PA3829 Xaa-Pro dipeptidyl-peptidase-like domain-containing protein, Pseudomonas aeruginosa

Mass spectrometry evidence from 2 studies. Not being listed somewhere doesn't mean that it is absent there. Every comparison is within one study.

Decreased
* oxaborole-resistant mutant 5 vs wild type — Pseudomonas aeruginosa cultured in LB medium to early stationary phase — 8.4-fold (n=4)
* oxaborole-resistant mutant 7 vs wild type — Pseudomonas aeruginosa cultured in LB medium to early stationary phase — 8.6-fold (n=4)
* oxaborole-resistant mutant 10 vs wild type — Pseudomonas aeruginosa cultured in LB medium to early stationary phase — 9.4-fold (n=4)
* oxaborole-resistant mutant 11 vs wild type — Pseudomonas aeruginosa cultured in LB medium to early stationary phase — 14-fold (n=4)

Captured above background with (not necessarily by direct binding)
* 50 µM D3 probe enrichment vs DMSO — streptavidin enrichments of D3 probe-labelled proteins from Pseudomonas aeruginosa PAO1 cells — 2.3-fold (n=4)
* 100 µM D3 probe enrichment vs DMSO — streptavidin enrichments of D3 probe-labelled proteins from Pseudomonas aeruginosa PAO1 cells — 2.6-fold (n=4)